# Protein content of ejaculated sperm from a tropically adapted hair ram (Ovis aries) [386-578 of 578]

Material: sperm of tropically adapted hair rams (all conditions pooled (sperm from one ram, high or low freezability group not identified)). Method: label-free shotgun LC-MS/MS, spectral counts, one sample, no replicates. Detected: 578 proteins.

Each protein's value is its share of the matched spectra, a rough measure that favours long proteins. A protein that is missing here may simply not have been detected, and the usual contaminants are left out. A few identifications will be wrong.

* JEQ12_015653, small monomeric GTPase [A0A836D2R1] | 0.042%
* A0AC11EER7, Uncharacterized protein | 0.042%
* ATP5F1C, ATP synthase F1 subunit gamma [A0AC11AZD8] | 0.042%
* PSMC3, Proteasome 26S subunit, ATPase 3 [A0AC11BSH5] | 0.042%
* PHB1, Prohibitin 1 [A0AC11DDW0] | 0.042%
* JEQ12_012031, 3-ketoacyl-CoA thiolase, mitochondrial [A0A835ZP72] | 0.042%
* JEQ12_000464, Medium-chain specific acyl-CoA dehydrogenase, mitochondrial [A0A836AI44] | 0.042%
* MYCBP, MYC binding protein [A0AC11D405] | 0.042%
* WFDC12, Uncharacterized protein [A0AC11E5N4] | 0.042%
* P12725, Alpha-1-antiproteinase | 0.042%
* SDHB, Succinate dehydrogenase complex iron sulfur subunit B [A0AC11BNX3] | 0.042%
* JEQ12_007544, Radial spoke head 14 homolog [A0A835ZY25] | 0.042%
* JEQ12_008742, Thioredoxin [A0A836AMC8] | 0.037%
* JEQ12_007237, AAA+ ATPase domain-containing protein [A0A836CX47] | 0.037%
* A0AC11DXD2, Uncharacterized protein | 0.037%
* CCDC116, Uncharacterized protein [A0AC11CSP7] | 0.037%
* AK2, Adenylate kinase 2 [A0AC11C3V2] | 0.037%
* LOC101122400, Uncharacterized protein [A0AC11BH10] | 0.037%
* JEQ12_016373, Syntaxin-binding protein 2 [A0A836D2X3] | 0.037%
* A0AC11E2V3, Uncharacterized protein | 0.037%
* GPX4, Glutathione peroxidase 4 [A0AC11BRN2] | 0.037%
* JEQ12_012252, Uncharacterized protein [A0A6P7DEZ9] | 0.037%
* JEQ12_000629, Uncharacterized protein [A0A836AID1] | 0.037%
* JEQ12_016715, Testicular haploid expressed gene protein [A0A836A5Y4] | 0.037%
* JEQ12_015461, 26S proteasome regulatory subunit 7 [A0A836A4Z6] | 0.037%
* JEQ12_005091, Nuclear transport factor 2 [A0A6P7ER66] | 0.037%
* JEQ12_002706, Synaptic vesicle membrane protein VAT-1 homolog [A0A6P7EIR5] | 0.037%
* LDHA, Lactate dehydrogenase A [A0AC11ENG0] | 0.037%
* JEQ12_013716, Trifunctional enzyme subunit beta, mitochondrial [A0A6P3E9R6] | 0.037%
* LYPD4, LY6/PLAUR domain containing 4 [A0AC11EUT0] | 0.037%
* JEQ12_010502, Casein kinase II subunit beta [A0A836CTL1] | 0.037%
* JEQ12_011649, Cilia- and flagella-associated protein 58 central coiled coil domain-containing protein [A0A836CSM5] | 0.037%
* DHRS11, Dehydrogenase/reductase 11 [A0AC11DHY5] | 0.037%
* NQO2, N-ribosyldihydronicotinamide:quinone dehydrogenase 2 [A0AC11CX55] | 0.037%
* CST6, Uncharacterized protein [A0AC11CDN1] | 0.037%
* DNAH1, Dynein axonemal heavy chain 1 [A0AC11EQU8] | 0.037%
* JEQ12_003215, Phosphatidylinositol transfer protein alpha isoform [A0A836AAS2] | 0.037%
* LOC114116700, Uncharacterized protein [A0AC11BBZ0] | 0.037%
* JEQ12_003102, Arf-GAP with coiled-coil, ANK repeat and PH domain-containing protein [A0A836CY73] | 0.037%
* RGS22, Regulator of G protein signaling 22 [A0AC11CIL0] | 0.037%
* JEQ12_013446, Adenylate kinase 8 [A0A836AHU6] | 0.037%
* JEQ12_003790, Membrane metallo-endopeptidase-like 1 [A0A835ZUY5] | 0.037%
* JEQ12_001131, 4-trimethylaminobutyraldehyde dehydrogenase [A0A836D8J5] | 0.032%
* JEQ12_013547, Endoplasmic reticulum chaperone BIP [A0A6P3EAN0] | 0.032%
* LOC101109293, Uncharacterized protein [A0AC11E854] | 0.032%
* ODAD3, Outer dynein arm docking complex subunit 3 [A0AC11BBI3] | 0.032%
* ALDH1A2, Aldehyde dehydrogenase 1 family member A2 [A0AC11CCH6] | 0.032%
* PPIB, Peptidylprolyl isomerase B [A0AC11CM63] | 0.032%
* ATP6V1G1, Uncharacterized protein [A0AC11ETX9] | 0.032%
* HAGH, Hydroxyacylglutathione hydrolase [A0AC11D2W4] | 0.032%
* NDUFS3, NADH:ubiquinone oxidoreductase core subunit S3 [A0AC11BTE5] | 0.032%
* JEQ12_010036, Syntaxin-12 [A0A836D7F3] | 0.032%
* LOC101121837, Uncharacterized protein [A0AC11CA45] | 0.032%
* LYPLA1, Lysophospholipase 1 [A0AC11D6R6] | 0.032%
* JEQ12_014202, EF-hand domain-containing protein [A0A836AK41] | 0.032%
* JEQ12_004807, Vacuolar fusion protein MON1 homolog [A0A835ZTU9] | 0.032%
* JEQ12_016259, Uncharacterized protein [A0A6P7E215] | 0.032%
* LOC101122983, Uncharacterized protein [A0AC11ED36] | 0.032%
* RSPH1, Radial spoke head component 1 [A0AC11DQ20] | 0.032%
* BDH1, 3-hydroxybutyrate dehydrogenase 1 [A0AC11DMY5] | 0.032%
* PHB2, Prohibitin 2 [A0AC11CZN2] | 0.032%
* NDUFA6, NADH:ubiquinone oxidoreductase subunit A6 [A0AC11AM62] | 0.032%
* JEQ12_016797, Serine/threonine-protein phosphatase [A0A836A3Y5] | 0.032%
* JEQ12_011836, Cytosolic non-specific dipeptidase [A0A835ZNK0] | 0.032%
* JEQ12_014353, IF rod domain-containing protein [A0A836D501] | 0.032%
* JEQ12_003306, 26S proteasome non-ATPase regulatory subunit 11 [A0A6P3YL05] | 0.032%
* GOT2, Glutamic-oxaloacetic transaminase 2 [A0AC11BLC2] | 0.032%
* JEQ12_012306, Septin [A0A6P7DFP4] | 0.032%
* JEQ12_006765, Beta-hexosaminidase subunit beta [A0A835ZQH7] | 0.026%
* JEQ12_003625, EF-hand domain-containing protein [A0A835ZUQ6] | 0.026%
* CAMK4, Calcium/calmodulin dependent protein kinase IV [A0AC11CAG3] | 0.026%
* ATP5PF, ATP synthase peripheral stalk subunit F6 [A0AC11B039] | 0.026%
* JEQ12_003591, Peptidyl-prolyl cis-trans isomerase [A0A836D0K9] | 0.026%
* JEQ12_005021, Testis, prostate and placenta-expressed protein [A0A836CVI7] | 0.026%
* JEQ12_014273, Polypeptide N-acetylgalactosaminyltransferase [A0A836AGQ5] | 0.026%
* JEQ12_004689, WAP four-disulfide core domain protein 13 [A0A835ZW78] | 0.026%
* JEQ12_010952, Protein HTATIP2 [A0A835ZMT6] | 0.026%
* JEQ12_010358, Uncharacterized protein [A0A835ZQ13] | 0.026%
* JEQ12_012573, Beta-glucuronidase [A0A835ZMV0] | 0.026%
* JEQ12_011796, Enoyl-CoA hydratase, mitochondrial [A0A6P7DD85] | 0.026%
* JEQ12_011620, Uncharacterized protein [A0A6P3EFT3] | 0.026%
* JEQ12_016836, Stress-70 protein, mitochondrial [A0A6P3E4S6] | 0.026%
* CYCS, Cytochrome c [P62896] | 0.026%
* DYNLRB2, Dynein light chain roadblock-type 2 [A0AC11EJP9] | 0.026%
* SOD1, Superoxide dismutase [Cu-Zn] [P09670] | 0.026%
* CFI, Complement factor I [A0AC11CI71] | 0.026%
* DNAH2, Dynein axonemal heavy chain 2 [A0AC11BH83] | 0.026%
* BRN, Brain ribonuclease [Q29543] | 0.026%
* GML, Uncharacterized protein [A0AC11D844] | 0.026%
* ATP6V1H, ATPase H+ transporting V1 subunit H [A0AC11CP08] | 0.026%
* UBA1, Ubiquitin like modifier activating enzyme 1 [A0AC11C3N4] | 0.026%
* NDUFS1, NADH:ubiquinone oxidoreductase core subunit S1 [A0AC11BNQ0] | 0.026%
* PPP1R7, Uncharacterized protein [A0AC11AJT9] | 0.026%
* JEQ12_013876, MICOS complex subunit MIC60 [A0A836D7A8] | 0.026%
* JEQ12_016412, Complement C3 [A0A836AC75] | 0.026%
* JEQ12_005526, Nucleobindin-1 [A0A836A6G9] | 0.026%
* JEQ12_015536, Septin-7 [A0A836A550] | 0.026%
* JEQ12_002822, 26S proteasome non-ATPase regulatory subunit 3 [A0A6P7EJS9] | 0.026%
* LOC101117587, Uncharacterized protein [A0AC11EQF6] | 0.026%
* JEQ12_015110, Tubulin alpha chain [A0A6P3YKT0] | 0.026%
* JEQ12_000686, PPM-type phosphatase domain-containing protein [A0A836AFY9] | 0.026%
* ACADVL, Acyl-CoA dehydrogenase very long chain [A0AC11C2B3] | 0.026%
* A0AC11DW84, Uncharacterized protein | 0.026%
* ARF6, ADP-ribosylation factor 6 [C5IWU1] | 0.026%
* USP7, Ubiquitin specific peptidase 7 [A0AC11CTZ4] | 0.026%
* PRSS21, Serine protease 21 [A0AC11E1R0] | 0.026%
* A0AC11ELN7, Uncharacterized protein | 0.026%
* SERPING1, Uncharacterized protein [A0AC11EGN9] | 0.026%
* SLC25A31, Solute carrier family 25 member 31 [A0AC11C6Y4] | 0.021%
* JEQ12_007201, Leucine-rich colipase-like protein 1 [A0A836A1S0] | 0.021%
* DPY19L2, Dpy-19 like 2 [A0AC11DVV0] | 0.021%
* JEQ12_004445, Proteasome subunit alpha type [A0A6P7ENQ4] | 0.021%
* JEQ12_003977, Golgi associated RAB2 interactor protein-like Rab2B-binding domain-containing protein [A0A836A7J9] | 0.021%
* JEQ12_012671, Uncharacterized protein [A0A6P3EEA7] | 0.021%
* A0A6P3EKA2, 26S proteasome non-ATPase regulatory subunit 13 | 0.021%
* JEQ12_018983, Uncharacterized protein [A0A6P7EDZ0] | 0.021%
* JEQ12_007533, Calcineurin-binding protein cabin-1 [A0A836A066] | 0.021%
* JEQ12_002551, Rho GDP-dissociation inhibitor 1 [A0A836A6A5] | 0.021%
* JEQ12_014805, Sulfurtransferase [A0A836D479] | 0.021%
* JEQ12_015193, Alpha-galactosidase [A0A836D5R0] | 0.021%
* JEQ12_016867, NADH dehydrogenase [ubiquinone] 1 alpha subcomplex subunit 2 [A0A8N7XJ49] | 0.021%
* CFAP210, Cilia and flagella associated protein 210 [A0AC11AWG5] | 0.021%
* C1QTNF5, C1q and TNF related 5 [A0AC11BSY7] | 0.021%
* PSMC4, Proteasome 26S subunit, ATPase 4 [A0AC11BUX5] | 0.021%
* PSMB6, Uncharacterized protein [A0AC11CLD7] | 0.021%
* JEQ12_000946, Ephrin-A1 [A0A6P7EKL5] | 0.021%
* JEQ12_006965, Brain acid soluble protein 1 [A0A836A330] | 0.021%
* JEQ12_002471, Ribose-phosphate pyrophosphokinase N-terminal domain-containing protein [A0A6P7EIB7] | 0.021%
* OGDH, Oxoglutarate dehydrogenase [A0AC11ASV3] | 0.021%
* JEQ12_013828, Protein FAM161A [A0A836D4I1] | 0.021%
* JEQ12_003652, Nucleoside diphosphate kinase homolog 7 [A0A836CX26] | 0.021%
* JEQ12_012241, Cyclin-F [A0A836CQA1] | 0.021%
* JEQ12_020036, Protein XRP2 [A0A836CP34] | 0.021%
* JEQ12_013959, Proteasome activator complex subunit 4 [A0A836AJ96] | 0.021%
* JEQ12_015675, Ubiquitin-like domain-containing protein [A0A836AHT5] | 0.021%
* JEQ12_001105, Protein Flattop [A0A836AE98] | 0.021%
* JEQ12_009943, Testis-expressed protein 44 [A0A836AE77] | 0.021%
* JEQ12_003537, Calcium-transporting ATPase [A0A835ZZ54] | 0.021%
* JEQ12_011722, PH domain-containing protein [A0A835ZMC3] | 0.021%
* JEQ12_002590, 26S proteasome non-ATPase regulatory subunit 12 [A0A6P3EHN2] | 0.021%
* JEQ12_015014, Leucine-rich repeat-containing protein 23 [A0A6P3E3H7] | 0.021%
* PSMC1, Proteasome 26S subunit, ATPase 1 [A0AC11C5K0] | 0.021%
* JEQ12_013853, AAA+ ATPase domain-containing protein [A0A836AG18] | 0.021%
* JEQ12_002612, 26S proteasome regulatory subunit 8 [A0A6P3E889] | 0.021%
* JEQ12_001385, Uroplakin-1b [A0A836D8I8] | 0.021%
* JEQ12_000127, Proteasome subunit beta [A0A6P3DYK1] | 0.021%
* CFAP251, Cilia and flagella associated protein 251 [A0AC11BKI6] | 0.021%
* PPT1, Palmitoyl-protein thioesterase 1 [A0AC11CQ25] | 0.021%
* PDE10A, Phosphodiesterase 10A [A0AC11CSM2] | 0.021%
* SGTA, Small glutamine rich tetratricopeptide repeat co-chaperone alpha [A0AC11CVG3] | 0.021%
* IL36G, Uncharacterized protein [A0AC11EUF4] | 0.021%
* LOC121818062, Uncharacterized protein [A0AC11CKX8] | 0.021%
* CDH1, Cadherin 1 [A0AC11BEU8] | 0.016%
* JEQ12_013375, Coiled-coil domain-containing protein 183 [A0A836AJH0] | 0.016%
* JEQ12_008669, Doublecortin domain-containing protein 2C [A0A836ALN5] | 0.016%
* JEQ12_001395, Cilia- and flagella-associated protein 91 [A0A836AMV8] | 0.016%
* JEQ12_018928, Protein-L-isoaspartate(D-aspartate) O-methyltransferase [A0A836D0X7] | 0.016%
* JEQ12_015604, Uncharacterized protein [A0A836D3Q6] | 0.016%
* JEQ12_013613, NADH dehydrogenase [ubiquinone] 1 alpha subcomplex subunit 8 [A0A8N7XJG2] | 0.016%
* SPMIP10, Sperm microtubule inner protein 10 [A0AC11AU27] | 0.016%
* DPEP3, Dipeptidase 3 [A0AC11B3Q3] | 0.016%
* IQCD, IQ motif containing D [A0AC11C207] | 0.016%
* NEDD8, NEDD8 ubiquitin like modifier [A0AC11BFY9] | 0.016%
* JEQ12_008736, Prostaglandin reductase 1 [A0A836AC80] | 0.016%
* LOC101115659, Uncharacterized protein [A0AC11CN50] | 0.016%
* CARHSP1, Calcium regulated heat stable protein 1 [A0AC11CRR6] | 0.016%
* NAXE, NAD(P)HX epimerase [A0AC11CT12] | 0.016%
* DNAJA4, DnaJ heat shock protein family (Hsp40) member A4 [A0AC11D4B2] | 0.016%
* LOC101117015, Uncharacterized protein [A0AC11EC37] | 0.016%
* A0AC11EF16, Uncharacterized protein | 0.016%
* SPAG17, Sperm associated antigen 17 [A0AC11EJ07] | 0.016%
* JEQ12_019565, Inositol monophosphatase 1 [A0A836ACT4] | 0.016%
* JEQ12_008474, Domain of unknown function with conserved HDNR motif domain-containing protein [A0A835ZNR9] | 0.016%
* JEQ12_018806, Uncharacterized protein [A0A836A1D1] | 0.016%
* IL16, Pro-interleukin-16 [A0A835ZRR9] | 0.016%
* JEQ12_008130, Disintegrin and metalloproteinase domain-containing protein 21-like [A0A836A1F1] | 0.016%
* JEQ12_016542, Long-chain-fatty-acid--CoA ligase [A0A836A3H8] | 0.016%
* JEQ12_000433, Dynein axonemal intermediate chain 4 [A0A836ANR2] | 0.016%
* JEQ12_002517, Lysosomal alpha-glucosidase [A0A836CXM5] | 0.016%
* JEQ12_006911, Nuclear pore complex protein Nup155 [A0A836CXP2] | 0.016%
* A0A836CXX2, Acetyltransferase component of pyruvate dehydrogenase complex | 0.016%
* CRAT, Carnitine O-acetyltransferase [A0AC11ASL4] | 0.016%
* ABHD10, Abhydrolase domain containing 10, depalmitoylase [A0AC11B3M3] | 0.016%
* SPP1, Osteopontin [Q9XSY9] | 0.016%
* SLC16A1, Uncharacterized protein [A0AC11BRF8] | 0.016%
* HYDIN, HYDIN axonemal central pair apparatus protein [A0AC11ED35] | 0.016%
* ACAT1, Acetyl-CoA acetyltransferase 1 [A0AC11ET03] | 0.016%
* JEQ12_009077, SPATA31 domain-containing protein [A0A836D526] | 0.016%
* JEQ12_002946, Nucleoside diphosphate kinase [A0A835ZYB4] | 0.016%
* JEQ12_005127, 26S proteasome non-ATPase regulatory subunit 7 [A0A6P3EL50] | 0.016%
* JEQ12_012407, ABC transporter domain-containing protein [A0A835ZKT0] | 0.016%
* JEQ12_010327, Lactoylglutathione lyase [A0A835ZNC5] | 0.016%
* VRK3, VRK serine/threonine kinase 3 [A0AC11EVK9] | 0.016%